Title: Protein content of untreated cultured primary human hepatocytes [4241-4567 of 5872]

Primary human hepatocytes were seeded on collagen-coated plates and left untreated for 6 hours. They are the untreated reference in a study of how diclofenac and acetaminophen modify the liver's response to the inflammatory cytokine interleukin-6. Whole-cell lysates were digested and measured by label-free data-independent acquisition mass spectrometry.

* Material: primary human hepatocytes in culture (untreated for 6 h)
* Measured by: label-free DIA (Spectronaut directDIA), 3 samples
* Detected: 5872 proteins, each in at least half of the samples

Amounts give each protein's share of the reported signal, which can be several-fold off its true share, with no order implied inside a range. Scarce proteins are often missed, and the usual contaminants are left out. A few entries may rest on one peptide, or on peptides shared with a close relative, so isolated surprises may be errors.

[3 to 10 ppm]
* AATF Protein AATF
* ABCA1 Phospholipid-transporting ATPase ABCA1
* ACAP2 Arf-GAP with coiled-coil, ANK repeat and PH domain-containing protein 2
* AHR Aryl hydrocarbon receptor
* AKAP7 A-kinase anchor protein 7 isoform gamma
* AKAP8 A-kinase anchor protein 8
* AKR1B1 Aldo-keto reductase family 1 member B1
* AKT1S1 Proline-rich AKT1 substrate 1
* AKTIP AKT-interacting protein
* ALG10/ALG10B Dol-P-Glc:Glc(2)Man(9)GlcNAc(2)-PP-Dol alpha-1,2-glucosyltransferase
* ALG3 Dol-P-Man:Man(5)GlcNAc(2)-PP-Dol alpha-1,3-mannosyltransferase
* ANAPC7 Anaphase-promoting complex subunit 7
* ANKRD17 Ankyrin repeat domain-containing protein 17
* ANO1 Anoctamin-1
* ANTXR2 Anthrax toxin receptor 2
* APLP2 Amyloid beta precursor like protein 2
* APOC4 Apolipoprotein C-IV
* ARFIP2 Arfaptin-2
* ARGLU1 Arginine and glutamate-rich protein 1
* ARHGAP12 Rho GTPase-activating protein 12
* ARMC6 Armadillo repeat-containing protein 6
* ARMC8 Armadillo repeat-containing protein 8
* ATG101 Autophagy-related protein 101
* ATG5 Autophagy protein 5
* ATP2B2 Plasma membrane calcium-transporting ATPase 2
* ATP2C1 Calcium-transporting ATPase type 2C member 1
* ATP6AP1 V-type proton ATPase subunit S1
* ATP9A Probable phospholipid-transporting ATPase IIA
* B3GLCT Beta-1,3-glucosyltransferase
* BABAM1 BRISC and BRCA1-A complex member 1
* BAD Bcl2-associated agonist of cell death
* BHLHA15 Class A basic helix-loop-helix protein 15
* BID BH3-interacting domain death agonist
* BMP2K BMP-2-inducible protein kinase
* BMS1 Ribosome biogenesis protein BMS1 homolog
* BRI3BP BRI3-binding protein
* BSCL2 Seipin
* C16orf96 Uncharacterized protein C16orf96
* C4BPB C4b-binding protein beta chain
* C6 Complement component C6
* CA1 Carbonic anhydrase 1
* CBLC E3 ubiquitin-protein ligase CBL-C
* CCDC86 Coiled-coil domain-containing protein 86
* CCNK Cyclin-K
* CCNY Cyclin-Y
* CD63 CD63 antigen
* CDA Cytidine deaminase
* CDC40 Pre-mRNA-processing factor 17
* CDK2 Cyclin-dependent kinase 2
* CDK9 Cyclin-dependent kinase 9
* CEBPA CCAAT/enhancer-binding protein alpha
* CFAP298 Cilia- and flagella-associated protein 298
* CHKB Choline/ethanolamine kinase
* CHTOP Chromatin target of PRMT1 protein
* CLASP1 CLIP-associating protein 1
* CLRN3 Clarin-3
* CMTM8 CKLF-like MARVEL transmembrane domain-containing protein 8
* COA5 Cytochrome c oxidase assembly factor 5
* COG6 Conserved oligomeric Golgi complex subunit 6
* COG7 Conserved oligomeric Golgi complex subunit 7
* COMMD3 COMM domain-containing protein 3
* COMMD5 COMM domain-containing protein 5
* COPG2 Coatomer subunit gamma-2
* COQ8B Atypical kinase COQ8B, mitochondrial
* CORO2A Coronin-2A
* COX11 Cytochrome c oxidase assembly protein COX11, mitochondrial
* CPEB3 Cytoplasmic polyadenylation element-binding protein 3
* CTBS Di-N-acetylchitobiase
* CTNNAL1 Alpha-catulin
* CTSW Cathepsin W
* CYBB NADPH oxidase 2
* DAPK1 Death-associated protein kinase 1
* DCAF1 DDB1- and CUL4-associated factor 1
* DDX20 Probable ATP-dependent RNA helicase DDX20
* DDX28 Probable ATP-dependent RNA helicase DDX28
* DENND4C DENN domain-containing protein 4C
* DFFA DNA fragmentation factor subunit alpha
* DICER1 Endoribonuclease Dicer
* DIS3L2 DIS3-like exonuclease 2
* DPF2 Zinc finger protein ubi-d4
* DRAP1 Dr1-associated corepressor
* DTNB Dystrobrevin beta
* ECE1 Endothelin-converting enzyme 1
* EDEM2 ER degradation-enhancing alpha-mannosidase-like protein 2
* EEF1AKMT4 EEF1A lysine methyltransferase 4
* EEF2K Eukaryotic elongation factor 2 kinase
* EHMT2 Histone-lysine N-methyltransferase EHMT2
* EIPR1 EARP and GARP complex-interacting protein 1
* ELOA Elongin-A
* EPHA2 Ephrin type-A receptor 2
* ERAL1 GTPase Era, mitochondrial
* ETNK2 Ethanolamine kinase 2
* EXOSC1 Exosome complex component CSL4
* F8A1 40-kDa huntingtin-associated protein
* FADS1 Acyl-CoA (8-3)-desaturase
* FAM234A Protein FAM234A
* FAM241B Protein FAM241B
* FCHO2 F-BAR domain only protein 2
* FGF2 Fibroblast growth factor 2
* FIBP Acidic fibroblast growth factor intracellular-binding protein
* FKBP9 Peptidyl-prolyl cis-trans isomerase FKBP9
* FOLH1 Glutamate carboxypeptidase 2
* FOXK1 Forkhead box protein K1
* GATAD2A Transcriptional repressor p66-alpha
* GDE1 Glycerophosphodiester phosphodiesterase 1
* GGA1 ADP-ribosylation factor-binding protein GGA1
* GGT7 Glutathione hydrolase 7
* GLRX5 Glutaredoxin-related protein 5, mitochondrial
* GLT8D1 Glycosyltransferase 8 domain-containing protein 1
* GNPAT Dihydroxyacetone phosphate acyltransferase
* GOLGA7 Golgin subfamily A member 7
* GOLPH3L Golgi phosphoprotein 3-like
* GPAA1 GPI-anchor transamidase component GPAA1
* GPC6 Glypican-6
* GSK3A Glycogen synthase kinase-3 alpha
* GTF2H2/GTF2H2C General transcription factor IIH subunit 2
* GTPBP3 5-taurinomethyluridine-[tRNA] synthase subunit GTPB3, mitochondrial
* HABP4 Intracellular hyaluronan-binding protein 4
* HARS2 Histidine--tRNA ligase, mitochondrial
* HERPUD1 Homocysteine-responsive endoplasmic reticulum-resident ubiquitin-like domain member 1 protein
* HGH1 Protein HGH1 homolog
* HOOK3 Protein Hook homolog 3
* IFT25 Intraflagellar transport protein 25 homolog
* INTS13 Integrator complex subunit 13
* ITGB5 Integrin beta-5
* ITSN2 Intersectin-2
* KAT8 Histone acetyltransferase KAT8
* KDM2A Lysine-specific demethylase 2A
* KDM3B Lysine-specific demethylase 3B
* KIAA0319L Dyslexia-associated protein KIAA0319-like protein
* KIAA1143 Uncharacterized protein KIAA1143
* LEO1 RNA polymerase-associated protein LEO1
* LGALS3 Galectin-3
* LRWD1 Leucine-rich repeat and WD repeat-containing protein 1
* LSG1 Large subunit GTPase 1 homolog
* LYAR Cell growth-regulating nucleolar protein
* LYZ Lysozyme C
* MAD1L1 Mitotic spindle assembly checkpoint protein MAD1
* MAK16 Protein MAK16 homolog
* MAPK3 Mitogen-activated protein kinase 3
* MBD2 Methyl-CpG-binding domain protein 2
* MBD3L1 Methyl-CpG-binding domain protein 3-like 1
* MDP1 Magnesium-dependent phosphatase 1
* MFAP1 Microfibrillar-associated protein 1
* MINDY3 Ubiquitin carboxyl-terminal hydrolase MINDY-3
* MME Neprilysin
* MMS19 MMS19 nucleotide excision repair protein homolog
* MPZL1 Myelin protein zero-like protein 1
* MRC1 Macrophage mannose receptor 1
* MRPL10 Large ribosomal subunit protein uL10m
* MRPL21 Large ribosomal subunit protein bL21m
* MRPL28 Large ribosomal subunit protein bL28m
* MRPL48 Large ribosomal subunit protein mL48
* MRPL50 Large ribosomal subunit protein mL50
* MRPL53 Large ribosomal subunit protein mL53
* MRPS11 Small ribosomal subunit protein uS11m
* MSH2 DNA mismatch repair protein Msh2
* MT1E Metallothionein-1E
* MTSS2 Protein MTSS 2
* MTX3 Metaxin-3
* MUL1 Mitochondrial ubiquitin ligase activator of NFKB 1
* MYO5B Unconventional myosin-Vb
* NELFB Negative elongation factor B
* NELFE Negative elongation factor E
* NFIX Nuclear factor 1 X-type
* NFU1 NFU1 iron-sulfur cluster scaffold homolog, mitochondrial
* NFYC Nuclear transcription factor Y subunit gamma
* NHSL3 NHS-like protein 3
* NISCH Nischarin
* NLRP7 NACHT, LRR and PYD domains-containing protein 7
* NOL3 Nucleolar protein 3
* NOP9 Nucleolar protein 9
* NPC1L1 NPC1-like intracellular cholesterol transporter 1
* NR3C1 Glucocorticoid receptor
* NRBP1 Nuclear receptor-binding protein
* NSA2 Ribosome biogenesis protein NSA2 homolog
* NUP58 Nucleoporin p58/p45
* OPTN Optineurin
* OVCA2 Esterase OVCA2
* OXR1 Oxidation resistance protein 1
* PARD3 Partitioning defective 3 homolog
* PATL1 Protein PAT1 homolog 1
* PDP1 [Pyruvate dehydrogenase [acetyl-transferring]]-phosphatase 1, mitochondrial
* PDZD11 PDZ domain-containing protein 11
* PELP1 Proline-, glutamic acid- and leucine-rich protein 1
* PEX12 Peroxisome assembly protein 12
* PEX13 Peroxisomal membrane protein PEX13
* PEX26 Peroxisome assembly protein 26
* PEX5 Peroxisomal targeting signal 1 receptor
* PFKFB3 6-phosphofructo-2-kinase/fructose-2,6-bisphosphatase 3
* PGP Glycerol-3-phosphate phosphatase
* PHACTR4 Phosphatase and actin regulator 4
* PIGBOS1 Protein PIGBOS1
* PIGS GPI-anchor transamidase component PIGS
* PIGU GPI-anchor transamidase component PIGU
* PIP4K2A Phosphatidylinositol 5-phosphate 4-kinase type-2 alpha
* PIP4K2B Phosphatidylinositol 5-phosphate 4-kinase type-2 beta
* PKN2 Serine/threonine-protein kinase N2
* PLCD1 1-phosphatidylinositol 4,5-bisphosphate phosphodiesterase delta-1
* PLEKHA5 Pleckstrin homology domain-containing family A member 5
* POLD2 DNA polymerase delta subunit 2
* POLR2G DNA-directed RNA polymerase II subunit RPB7
* POP7 Ribonuclease P protein subunit p20
* POTEI POTE ankyrin domain family member I
* PPIE Peptidyl-prolyl cis-trans isomerase E
* PPIP5K2 Inositol hexakisphosphate and diphosphoinositol-pentakisphosphate kinase 2
* PPM1L Protein phosphatase 1L
* PPP1R10 Serine/threonine-protein phosphatase 1 regulatory subunit 10
* PPP1R13L RelA-associated inhibitor
* PPP4R3A Serine/threonine-protein phosphatase 4 regulatory subunit 3A
* PPP6R1 Serine/threonine-protein phosphatase 6 regulatory subunit 1
* PRNP Major prion protein
* PRORP Mitochondrial ribonuclease P catalytic subunit
* PROSER2 Proline and serine-rich protein 2
* PRRC2B Protein PRRC2B
* PSME3IP1 PSME3-interacting protein
* PTCD1 Pentatricopeptide repeat-containing protein 1, mitochondrial
* PTPMT1 Phosphatidylglycerophosphatase and protein-tyrosine phosphatase 1
* PTRH1 Peptidyl-tRNA hydrolase
* PUDP Pseudouridine-5'-phosphatase
* PUM2 Pumilio homolog 2
* QRICH1 Transcriptional regulator QRICH1
* RAB24 Ras-related protein Rab-24
* RABGEF1 Rab5 GDP/GTP exchange factor
* RARS2 Probable arginine--tRNA ligase, mitochondrial
* RBM26 RNA-binding protein 26
* RBM27 RNA-binding protein 27
* RBM28 RNA-binding protein 28
* RBM34 RNA-binding protein 34
* RBPMS RNA-binding protein with multiple splicing
* RCC2 Protein RCC2
* RELB Transcription factor RelB
* RELCH RAB11-binding protein RELCH
* RETREG1 Reticulophagy regulator 1
* RFC1 Replication factor C subunit 1
* RFC4 Replication factor C subunit 4
* RICTOR Rapamycin-insensitive companion of mTOR
* RIOK3 Serine/threonine-protein kinase RIO3
* RNF123 E3 ubiquitin-protein ligase RNF123
* RNF185 E3 ubiquitin-protein ligase RNF185
* RNF20 E3 ubiquitin-protein ligase BRE1A
* RNF40 E3 ubiquitin-protein ligase BRE1B
* RPTOR Regulatory-associated protein of mTOR
* RRP15 RRP15-like protein
* RXRA Retinoic acid receptor RXR-alpha
* SDE2 Splicing regulator SDE2
* SERINC1 Serine incorporator 1
* SERPINA11 Serpin A11
* SFT2D3 Vesicle transport protein SFT2C
* SGSH N-sulphoglucosamine sulphohydrolase
* SH3BP4 SH3 domain-binding protein 4
* SIRPA Tyrosine-protein phosphatase non-receptor type substrate 1
* SLC29A1 Equilibrative nucleoside transporter 1
* SLC2A1 Solute carrier family 2, facilitated glucose transporter member 1
* SLC2A13 Proton myo-inositol cotransporter
* SLC38A4 Sodium-coupled neutral amino acid transporter 4
* SLC39A7 Zinc transporter SLC39A7
* SLC47A1 Multidrug and toxin extrusion protein 1
* SLX9 Ribosome biogenesis protein SLX9 homolog
* SMARCE1 SWI/SNF-related matrix-associated actin-dependent regulator of chromatin subfamily E member 1
* SMIM1 Small integral membrane protein 1
* SMPD4 Sphingomyelin phosphodiesterase 4
* SNRNP27 U4/U6.U5 small nuclear ribonucleoprotein 27 kDa protein
* SNX24 Sorting nexin-24
* SPATA20 Spermatogenesis-associated protein 20
* SPECC1L Cytospin-A
* SREK1 Splicing regulatory glutamine/lysine-rich protein 1
* STARD9 StAR-related lipid transfer protein 9
* STK24 Serine/threonine-protein kinase 24
* STK38L Serine/threonine-protein kinase 38-like
* SZRD1 SUZ RNA-binding domain-containing
* TBC1D4 TBC1 domain family member 4
* TBC1D5 TBC1 domain family member 5
* TGOLN2 Trans-Golgi network integral membrane protein 2
* TIGAR Fructose-2,6-bisphosphatase TIGAR
* TIMM10 Mitochondrial import inner membrane translocase subunit Tim10
* TIMM17A Mitochondrial import inner membrane translocase subunit Tim17-A
* TIMM8A Mitochondrial import inner membrane translocase subunit Tim8 A
* TLE1/TLE4 Transducin-like enhancer protein 1
* TMA16 Translation machinery-associated protein 16
* TMEM115 Transmembrane protein 115
* TMX3 Protein disulfide-isomerase TMX3
* TNK1 Non-receptor tyrosine-protein kinase TNK1
* TPST1 Protein-tyrosine sulfotransferase 1
* TRAF6 TNF receptor-associated factor 6
* TRAPPC2L Trafficking protein particle complex subunit 2-like protein
* TRIM26 Tripartite motif-containing protein 26
* TRIOBP TRIO and F-actin-binding protein
* TRIP4 Activating signal cointegrator 1
* TSEN15 tRNA-splicing endonuclease subunit Sen15
* TSPAN6 Tetraspanin-6
* TSR2 Pre-rRNA-processing protein TSR2 homolog
* TTC9C Tetratricopeptide repeat protein 9C
* TTR Transthyretin
* TXLNG Gamma-taxilin
* TXNL4A Thioredoxin-like protein 4A
* TXNL4B Thioredoxin-like protein 4B
* UACA Uveal autoantigen with coiled-coil domains and ankyrin repeats
* UBFD1 Ubiquitin domain-containing protein UBFD1
* UBIAD1 UbiA prenyltransferase domain-containing protein 1
* UBXN8 UBX domain-containing protein 8
* UPF3B Regulator of nonsense transcripts 3B
* USP19 Ubiquitin carboxyl-terminal hydrolase 19
* USP33 Ubiquitin carboxyl-terminal hydrolase 33
* UTP20 Small subunit processome component 20 homolog
* UTP25 U3 small nucleolar RNA-associated protein 25 homolog
* UTP3 Something about silencing protein 10
* VAMP5 Vesicle-associated membrane protein 5
* VASN Vasorin
* VIPAS39 Spermatogenesis-defective protein 39 homolog
* VPS11 Vacuolar protein sorting-associated protein 11 homolog
* VPS51 Vacuolar protein sorting-associated protein 51 homolog
* WDR26 WD repeat-containing protein 26
* WDR33 pre-mRNA 3' end processing protein WDR33
* WDR48 WD repeat-containing protein 48
* WDR55 WD repeat-containing protein 55
* WDR74 WD repeat-containing protein 74
* WEE1 Wee1-like protein kinase
* WIPF2 WAS/WASL-interacting protein family member 2
* WIPI2 WD repeat domain phosphoinositide-interacting protein 2
* WRNIP1 ATPase WRNIP1
* XRN1 5'-3' exoribonuclease 1
* ZC3HC1 Zinc finger C3HC-type protein 1
* ZGPAT Zinc finger CCCH-type with G patch domain-containing protein
* ZNF593 Zinc finger protein 593
* ZNFX1 NFX1-type zinc finger-containing protein 1
* ZNRD2 Protein ZNRD2